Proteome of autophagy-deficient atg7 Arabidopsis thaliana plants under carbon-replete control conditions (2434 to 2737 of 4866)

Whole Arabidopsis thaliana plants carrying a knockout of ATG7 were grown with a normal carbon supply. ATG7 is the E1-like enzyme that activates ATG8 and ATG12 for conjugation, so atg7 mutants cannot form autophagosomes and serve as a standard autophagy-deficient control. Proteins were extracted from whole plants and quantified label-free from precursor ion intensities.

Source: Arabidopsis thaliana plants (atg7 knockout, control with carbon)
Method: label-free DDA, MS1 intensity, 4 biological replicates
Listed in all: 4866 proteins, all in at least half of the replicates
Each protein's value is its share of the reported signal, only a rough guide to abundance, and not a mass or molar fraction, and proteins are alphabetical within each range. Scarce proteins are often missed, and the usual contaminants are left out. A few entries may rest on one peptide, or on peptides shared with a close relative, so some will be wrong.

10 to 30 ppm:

| gene | description |
| --- | --- |
| 2ODDC23.1 | Homoarginine-6-hydroxylase 2-ODD-C23.1 |
| AAE5 | Probable acyl-activating enzyme 5, peroxisomal |
| AAP19-1 | AP-1 complex subunit sigma-1 |
| ADK | Adenylate kinase 1, chloroplastic |
| AHP2 | Histidine-containing phosphotransfer protein 2 |
| AKR4C11 | Aldo-keto reductase family 4 member C11 |
| AKR4C9 | NADPH-dependent aldo-keto reductase, chloroplastic |
| ALDH3F1 | Aldehyde dehydrogenase family 3 member F1 |
| AMPD | AMP deaminase |
| ANN4 | Annexin D4 |
| APG3 | Peptide chain release factor APG3, chloroplastic |
| ARGAH1 | Arginase 1, mitochondrial |
| ASB1 | Anthranilate synthase beta subunit 1, chloroplastic |
| ASN3 | Asparagine synthetase [glutamine-hydrolyzing] 3 |
| At1g03030 | (thale cress) hypothetical protein |
| At1g06620 | 1-aminocyclopropane-1-carboxylate oxidase homolog 1 |
| At1g09050 | Arginine-glutamic acid dipeptide repeat protein |
| At1g09870 | Multiple inositol polyphosphate phosphatase 1 |
| At1g14650 | Probable splicing factor 3A subunit 1 |
| AT1G17210.1 | IAP-like protein 1, ARABIDOPSIS IAP-LIKE PROTEIN |
| At1g22440 | Alcohol dehydrogenase-like 2 |
| At1g26460 | Pentatricopeptide repeat-containing protein At1g26460, mitochondrial |
| At1g26520 | CobW C-terminal domain-containing protein |
| At1g26850 | Probable methyltransferase PMT2 |
| At1g27530 | Ubiquitin-fold modifier-conjugating enzyme 1 |
| At1g28670 | GDSL esterase/lipase At1g28670 |
| At1g29040 | 50S ribosomal protein L34 |
| At1g35190 | Fe2OG dioxygenase domain-containing protein |
| At1g44820 | At1g44820 |
| At1g53430 | Probable LRR receptor-like serine/threonine-protein kinase At1g53430 |
| At1g63350 | Putative disease resistance protein At1g63350 |
| At1g65820 | Glutathione S-transferase 3, mitochondrial |
| At1g66130 | NAD(P)-binding Rossmann-fold superfamily protein |
| At1g68300 | (thale cress) hypothetical protein |
| At1g69030 | BSD domain-containing protein |
| At1g69510 | cAMP-regulated phosphoprotein 19-related protein |
| At1g77330 | 1-aminocyclopropane-1-carboxylate oxidase 5 |
| At2g04650 | KONJAC 2 |
| At2g25950 | PITH domain protein (DUF1000) |
| At2g29670 | Uncharacterized protein At2g29670 |
| At2g31060 | EMBRYO DEFECTIVE 2785 |
| AT2G32090.1 | Glyoxalase I-Like |
| At2g35450 | Uncharacterized protein At2g35450 |
| At2g35605 | (thale cress) hypothetical protein |
| At2g41380 | (thale cress) hypothetical protein |
| At2g42710 | Uncharacterized protein At2g42710 |
| At2g43620 | Endochitinase At2g43620 |
| At2g47710 | Adenine nucleotide alpha hydrolases-like superfamily protein |
| At3g03270 | Hypoxia Responsive Universal Stress Protein 1 |
| AT3G04260.1 | plastid transcriptionally active 3, PIGMENT DEFECTIVE 324 |
| At3g04780 | PITH domain-containing protein At3g04780 |
| AT3G05000.1 |  |
| At3g07090 | AT3G07090 protein |
| At3g08760 | ATSIK |
| At3g08947 | ARM repeat superfamily protein |
| At3g09250 | Nuclear transport factor 2 (NTF2) family protein |
| At3g14920 | Peptide N-acetyl-beta-D-glucosaminyl asparaginase amidase A N-terminal domain-containing protein |
| At3g16190 | Probable inactive nicotinamidase At3g16190 |
| At3g19000 | 2-oxoglutarate (2OG) and Fe(II)-dependent oxygenase superfamily protein |
| At3g21310 | Core-2/I-branching beta-1,6-N-acetylglucosaminyltransferase family protein |
| At3g23620 | Ribosome production factor 2 homolog |
| At3g25150 | AT3g25150/MJL12_9 |
| At3g26460 | Major latex protein-like |
| At3g45770 | Enoyl-[acyl-carrier-protein] reductase, mitochondrial |
| At3g47590 | Alpha/beta-Hydrolases superfamily protein |
| At3g48470 | EMBRYO DEFECTIVE 2423 |
| AT3G49800.1 |  |
| At3g50520 | Phosphoglycerate mutase-like protein 4 |
| At3g55430 | glucan endo-1,3-beta-D-glucosidase |
| At3g58600 | Adaptin ear-binding coat-associated protein 1 NECAP-1 |
| AT3G60850.1 |  |
| At3g62010 | Metal ion-binding protein |
| At4g08960 | Serine/threonine-protein phosphatase 2A activator |
| At4g14930 | (thale cress) hypothetical protein |
| At4g15545 | Uncharacterized protein At4g15545 |
| AT4G16060.1 |  |
| At4g17260 | L-lactate dehydrogenase |
| At4g20150 | Excitatory amino acid transporter |
| At4g23620 | Ribosomal protein L25/Gln-tRNA synthetase, anti-codon-binding domain-containing protein |
| At4g23730 | glucose-6-phosphate 1-epimerase |
| At4g24930 | Thylakoid lumenal 17.9 kDa protein, chloroplastic |
| At4g26910 | Dihydrolipoyllysine-residue succinyltransferase component of 2-oxoglutarate dehydrogenase complex 2, mitochondrial |
| AT4G29260.1 | Vegetative Storage Protein 3 |
| At4g29690 | At4g29690 |
| AT4G30480.2 | tetratricopeptide repeat 1 |
| At4g34215 | Probable carbohydrate esterase At4g34215 |
| AT4G39040.1 | CRM family member subfamily 4 |
| At5g01750 | Protein LURP-one-related 15 |
| At5g02280 | Trafficking protein particle complex subunit |
| At5g03660 | Uncharacterized protein |
| At5g04420 | Acyl-CoA-binding domain-containing protein |
| At5g04885 | Uncharacterized protein At5g04885 |
| AT5G11720.1 | alpha-glucosidase |
| At5g13360 | Auxin-responsive GH3 family protein |
| At5g14600 | tRNA methyltransferase 61 |
| At5g14680 | Adenine nucleotide alpha hydrolases-like superfamily protein |
| At5g15320 | ATP synthase E chain |
| At5g15810 | tRNA (guanine(26)-N(2))-dimethyltransferase 1 |
| At5g16040 | At5g16040 |
| AT5G16280.1 |  |
| At5g16400 | Thioredoxin F2, chloroplastic |
| At5g16730 | WEB family protein At5g16730, chloroplastic |
| At5g18230 | Uncharacterized protein At5g18230 |
| At5g19150 | ATP-dependent (S)-NAD(P)H-hydrate dehydratase |
| At5g24165 | (thale cress) hypothetical protein |
| At5g24710 | Transducin/WD40-2 Protien |
| At5g25940 | Nodulin-like protein |
| At5g27990 | Pre-rRNA-processing protein TSR2 |
| At5g38460 | Probable dolichyl pyrophosphate Man9GlcNAc2 alpha-1,3-glucosyltransferase |
| At5g40690 | AT5G40690 protein |
| AT5G44020.1 |  |
| At5g44320 | Eukaryotic translation initiation factor 3 subunit D |
| At5g46420 | Uncharacterized protein At5g46420 |
| At5g48020 | 2-oxoglutarate (2OG) and Fe(II)-dependent oxygenase superfamily protein |
| At5g51840 | RAB6-interacting golgin |
| At5g66470 | GTPase ERA-like, chloroplastic |
| AT5G66860.1 |  |
| B''ALPHA | Serine/threonine protein phosphatase 2A regulatory subunit B''alpha |
| BAM2 | Beta-amylase 2, chloroplastic |
| BGAL1 | Beta-galactosidase 1 |
| BGAL8 | Beta-galactosidase 8 |
| BGLU21 | Beta-glucosidase 21 |
| BRN1 | RNA-binding protein BRN1 |
| BSK7 | Serine/threonine-protein kinase BSK7 |
| CBSCBS2 | SNF1-related protein kinase regulatory subunit gamma-1-like |
| CDC48E | Cell division control protein 48 homolog E |
| ChlADR1 | NADPH-dependent aldehyde reductase 1, chloroplastic |
| CHX17 | Cation/H(+) antiporter 17 |
| CID11 | Polyadenylate-binding protein-interacting protein 11 |
| CLO | 110 kDa U5 small nuclear ribonucleoprotein component CLO |
| CM2 | Chorismate mutase 2 |
| CML27 | Probable calcium-binding protein CML27 |
| CSD3 | Superoxide dismutase [Cu-Zn] 3 |
| CSN1 | COP9 signalosome complex subunit 1 |
| CuAOgamma1 | Amine oxidase [copper-containing] gamma 1 |
| CURT1B | Protein CURVATURE THYLAKOID 1B, chloroplastic |
| CUTA | Protein CutA, chloroplastic |
| CWINV6 | Beta-fructofuranosidase, insoluble isoenzyme CWINV6 |
| CYP26-2 | Peptidyl-prolyl cis-trans isomerase CYP26-2, chloroplastic |
| CYP74A | Allene oxide synthase, chloroplastic |
| CYP79F1 | Dihomomethionine N-hydroxylase |
| D14 | Strigolactone esterase D14 |
| DEGP1 | Protease Do-like 1, chloroplastic |
| DLD | D-lactate dehydrogenase [cytochrome], mitochondrial |
| EIF2A | Eukaryotic translation initiation factor 2 subunit alpha |
| EIF4E1 | Eukaryotic translation initiation factor 4E-1 |
| EMB2369 | Leucine--tRNA ligase, chloroplastic/mitochondrial |
| ENODL19 | Early nodulin-like protein 19 |
| ENP1 | Bystin |
| ERD15 | Protein EARLY RESPONSIVE TO DEHYDRATION 15 |
| ERDJ2A | DnaJ protein ERDJ2A |
| ERF1-1 | Eukaryotic peptide chain release factor subunit 1-1 |
| ETFB | Electron transfer flavoprotein subunit beta, mitochondrial |
| FDC2 | Ferredoxin C 2, chloroplastic |
| FIM5 | Fimbrin-5 |
| FKBP19 | Peptidyl-prolyl cis-trans isomerase FKBP19, chloroplastic |
| FLK | Flowering locus K homology domain |
| FMOGS-OX5 | Flavin-containing monooxygenase FMO GS-OX5 |
| FTSH2 | ATP-dependent zinc metalloprotease FTSH 2, chloroplastic |
| FYPP1 | Phytochrome-associated serine/threonine-protein phosphatase 1 |
| GASA14 | Gibberellin-regulated protein 14 |
| GATC | Glutamyl-tRNA(Gln) amidotransferase subunit C, chloroplastic/mitochondrial |
| GC5 | Golgin candidate 5 |
| GDPD5 | Glycerophosphodiester phosphodiesterase GDPD5 |
| GET3B | ATPase GET3B |
| GGP3 | Gamma-glutamyl peptidase 3 |
| GGR | Heterodimeric geranylgeranyl pyrophosphate synthase small subunit, chloroplastic |
| GPP1 | (DL)-glycerol-3-phosphatase 1, mitochondrial |
| GSTU25 | Glutathione S-transferase U25 |
| HAG2 | Histone acetyltransferase type B catalytic subunit |
| HAT | Zinc finger BED domain-containing protein DAYSLEEPER |
| HDA6 | Histone deacetylase 6 |
| HHL1 | Protein HHL1, chloroplastic |
| HP30-1 | Chloroplastic import inner membrane translocase subunit HP30-1 |
| ICDH | Peroxisomal isocitrate dehydrogenase [NADP] |
| IF3-2 | Translation initiation factor IF3-2, chloroplastic |
| INVE | Alkaline/neutral invertase E, chloroplastic |
| IPK2b | Inositol polyphosphate multikinase beta |
| IPT9 | tRNA dimethylallyltransferase 9 |
| JMJ30 | Lysine-specific demethylase JMJ30 |
| KDSA2 | 2-dehydro-3-deoxyphosphooctonate aldolase 2 |
| KIN10 | SNF1-related protein kinase catalytic subunit alpha KIN10 |
| KIN12C | Kinesin-like protein KIN-12C |
| KIP | Protein KINKY POLLEN |
| KTI1 | Kunitz trypsin inhibitor 1 |
| KTI5 | Kunitz trypsin inhibitor 5 |
| LSG1-2 | GTPase LSG1-2 |
| LSM8 | Sm-like protein LSM8 |
| MAP1B | Methionine aminopeptidase 1B, chloroplastic |
| MAPDA | N6-mAMP deaminase |
| MDAR4 | Monodehydroascorbate reductase 4, peroxisomal |
| MORF6 | Multiple organellar RNA editing factor 6, mitochondrial |
| MOS11 | Protein MODIFIER OF SNC1 11 |
| MOS14 | Transportin MOS14 |
| MPK3 | Mitogen-activated protein kinase 3 |
| MSBP2 | Membrane steroid-binding protein 2 |
| MSI4 | WD-40 repeat-containing protein MSI4 |
| NCA1 | Protein NCA1 |
| ND2 | NADH-ubiquinone oxidoreductase chain 2 |
| NIFU2 | NifU-like protein 2, chloroplastic |
| NIFU5 | NifU-like protein 5, mitochondrial |
| NRPB11 | DNA-directed RNA polymerases II, IV and V subunit 11 |
| NRPB2 | DNA-directed RNA polymerase II subunit 2 |
| NRPB3 | DNA-directed RNA polymerases II, IV and V subunit 3 |
| OBGL | GTP-binding protein OBGC, chloroplastic |
| OEP24B | Outer envelope pore protein 24B, chloroplastic |
| OSCA3.1 | Hyperosmolality-gated Ca2+ permeable channel 3.1 |
| P4H2 | Prolyl 4-hydroxylase 2 |
| PAB | Protein IN CHLOROPLAST ATPASE BIOGENESIS, chloroplastic |
| PAP17 | Purple acid phosphatase 17 |
| PAP3 | Probable plastid-lipid-associated protein 3, chloroplastic |
| PCMP-H14 | Putative pentatricopeptide repeat-containing protein At5g40405 |
| PCNA2 | Proliferating cell nuclear antigen 2 |
| PDX2 | Probable pyridoxal 5'-phosphate synthase subunit PDX2 |
| PFD3 | Prefoldin subunit 3 |
| PFK1 | ATP-dependent 6-phosphofructokinase 1 |
| PFK6 | ATP-dependent 6-phosphofructokinase 6 |
| PGLP2 | Phosphoglycolate phosphatase 2 |
| PHB1 | Prohibitin-1, mitochondrial |
| PIP1-1 | Aquaporin PIP1-1 |
| PIP1-5 | Probable aquaporin PIP1-5 |
| PLDGAMMA1 | Phospholipase D gamma 1 |
| PMAT1 | Phenolic glucoside malonyltransferase 1 |
| PME44 | Probable pectinesterase/pectinesterase inhibitor 44 |
| PMI1 | Protein PLASTID MOVEMENT IMPAIRED 1 |
| PP2A5 | Serine/threonine-protein phosphatase PP2A-5 catalytic subunit |
| PP2AB2 | Serine/threonine protein phosphatase 2A 55 kDa regulatory subunit B beta isoform |
| PPD4 | PsbP domain-containing protein 4, chloroplastic |
| PPD6 | PsbP domain-containing protein 6, chloroplastic |
| PPT1 | Phosphoenolpyruvate/phosphate translocator 1, chloroplastic |
| PRP19A | Pre-mRNA-processing factor 19 homolog 1 |
| PRS5 | Ribose-phosphate pyrophosphokinase 5, chloroplastic |
| PTAC10 | Protein PLASTID TRANSCRIPTIONALLY ACTIVE 10 |
| PTAC14 | Protein PLASTID TRANSCRIPTIONALLY ACTIVE 14 |
| PTAC2 | Pentatricopeptide repeat-containing protein At1g74850, chloroplastic |
| PUMY | Pseudouridine-5'-phosphate glycosidase |
| PUX1 | Plant UBX domain-containing protein 1 |
| PUX5 | Plant UBX domain-containing protein 5 |
| QQT2 | GPN-loop GTPase QQT2 |
| RABA1A | Ras-related protein RABA1a |
| RABC1 | Ras-related protein RABC1 |
| RABD2A | Ras-related protein RABD2a |
| RABD2C | Ras-related protein RABD2c |
| RAD23A | Probable ubiquitin receptor RAD23a |
| RAD23B | Ubiquitin receptor RAD23b |
| RBG3 | Glycine-rich RNA-binding protein 3, mitochondrial |
| RBG4 | Glycine-rich RNA-binding protein 4, mitochondrial |
| RBP47B' | Polyadenylate-binding protein RBP47B' |
| RD21C | Probable cysteine protease RD21C |
| RECA | DNA repair protein recA homolog 1, chloroplastic |
| RGGA | RGG repeats nuclear RNA binding protein A |
| RH50 | DEAD-box ATP-dependent RNA helicase 50 |
| RIN1 | RuvB-like protein 1 |
| RPL12C | Large ribosomal subunit protein uL11x |
| RPL26B | Large ribosomal subunit protein uL24y |
| RPL39B | Large ribosomal subunit protein eL39y |
| RPN8B | 26S proteasome non-ATPase regulatory subunit 7 homolog B |
| RPP3A | Large ribosomal subunit protein P3z |
| RPS11B | Small ribosomal subunit protein uS17y |
| RPS15AD | Small ribosomal subunit protein uS8x |
| RTNLB3 | Reticulon-like protein B3 |
| SBE2.1 | 1,4-alpha-glucan-branching enzyme 2-1, chloroplastic/amyloplastic |
| SCPL11 | Serine carboxypeptidase-like 11 |
| SCPL48 | Serine carboxypeptidase-like 48 |
| SCPL8 | Serine carboxypeptidase-like 8 |
| SDH7A | Succinate dehydrogenase subunit 7A, mitochondrial |
| SEC23A | Protein transport protein SEC23 A |
| SMD3B | Small nuclear ribonucleoprotein SmD3b |
| SMT1 | Cycloartenol-C-24-methyltransferase |
| SNX1 | Sorting nexin 1 |
| SPP3B | Probable sucrose-phosphatase 3b |
| SPS3 | Solanesyl diphosphate synthase 3, chloroplastic/mitochondrial |
| SRP-54C | Signal recognition particle subunit SRP54 3 |
| SSL8 | Protein STRICTOSIDINE SYNTHASE-LIKE 8 |
| SWEETIE | Protein SWEETIE |
| SYNC3 | Asparagine--tRNA ligase, cytoplasmic 3 |
| TADA | tRNA(adenine(34)) deaminase, chloroplastic |
| TFCB | Tubulin-folding cofactor B |
| TIC214 | Protein TIC 214 |
| TIM13 | Mitochondrial import inner membrane translocase subunit TIM13 |
| TIM22-2 | Chloroplastic import inner membrane translocase subunit TIM22-2 |
| TOC33 | Translocase of chloroplast 33, chloroplastic |
| TOC34 | Translocase of chloroplast 34, chloroplastic |
| TOM20-2 | Mitochondrial import receptor subunit TOM20-2 |
| TOPP8 | Serine/threonine-protein phosphatase PP1 isozyme 8 |
| TOUSLED | Serine/threonine-protein kinase TOUSLED |
| TPK1 | Thiamine pyrophosphokinase 1 |
| TRM9 | tRNA (carboxymethyluridine(34)-5-O)-methyltransferase |
| TRZ2 | tRNase Z TRZ2, chloroplastic |
| TTL | Uric acid degradation bifunctional protein TTL |
| U2A' | U2 small nuclear ribonucleoprotein A' |
| UBC1 | Ubiquitin-conjugating enzyme E2 1 |
| UGT71B1 | UDP-glycosyltransferase 71B1 |
| UGT73B2 | UDP-glucosyl transferase 73B2 |
| UGT78D2 | Flavonol 3-O-glucosyltransferase |
| UGT79B2 | UDP-glycosyltransferase 79B2 |
| UGT92A1 | UDP-glycosyltransferase 92A1 |
| UPL1 | E3 ubiquitin-protein ligase UPL1 |
| VPS35A | Vacuolar protein sorting-associated protein 35A |
| VPS51 | Vacuolar protein sorting-associated protein 51 homolog |
| VPS9A | Vacuolar protein sorting-associated protein 9A |
| VSR1 | Vacuolar-sorting receptor 1 |
| VTC4 | Inositol-phosphate phosphatase |
| YLMG1-1 | YlmG homolog protein 1-1, chloroplastic |